# Gca (Grancalcin) in Rattus norvegicus [D3ZYI0]

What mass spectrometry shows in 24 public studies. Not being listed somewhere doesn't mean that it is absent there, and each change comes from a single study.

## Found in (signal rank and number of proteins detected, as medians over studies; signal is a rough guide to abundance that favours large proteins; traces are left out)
- prostate: rank 250 of 3900 (1 study)
- trigeminal ganglion: rank 1100 of 4800 (1 study)
- testis: rank 1500 of 4400 (2 studies, 1200 to 1800)
- kidney: rank 2300 of 7300 (3 studies, 2200 to 2400)
- hippocampus: rank 2200 of 6400 (4 studies, 1600 to 4400)
- ovary: rank 1500 of 2400 (1 study)
- lung: rank 2800 of 7600 (2 studies, 2500 to 3100)
- submandibular gland: rank 2400 of 4700 (1 study)
- nucleus accumbens: rank 3200 of 5900 (2 studies, 2700 to 3800)
- cerebral cortex: rank 2700 of 3900 (1 study)
- frontal cortex: rank 3400 of 5800 (2 studies, 2600 to 4200)
- kidney tubules: rank 3500 of 5900 (1 study)
- NR8383 cells: rank 3600 of 6000 (1 study)
- neurointermediate lobe of pituitary: rank 4300 of 7400 (2 studies, 4200 to 4300)
- glomerulus: rank 4000 of 6200 (1 study)
- INS-1E cells: rank 7000 of 10000 (1 study)

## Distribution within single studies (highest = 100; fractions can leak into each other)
- testis 100, kidney 75, lung 42, skeletal muscle 17

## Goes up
- 3 h after oleic acid vs before treatment [lung tissue of rats]: 1.9x (n=3)
- 6 days of differentiation vs undifferentiated [primary oligodendrocyte precursor cells from neonatal rat cortex, differentiated in culture]: 2.4x (n=2)

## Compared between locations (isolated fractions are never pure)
- defect callus with scaffold vs contralateral bone, non-diabetic rats, 21 days [femoral bone tissue of rats]: 2x lower (n=4)
- defect callus with scaffold vs contralateral bone, diabetic rats, 21 days [femoral bone tissue of rats]: 2.9x lower (n=4)
- lung vs kidney [Rattus norvegicus]: 1.8x lower (n=4)
- leg muscle vs kidney [Rattus norvegicus]: 4.2x lower (n=4)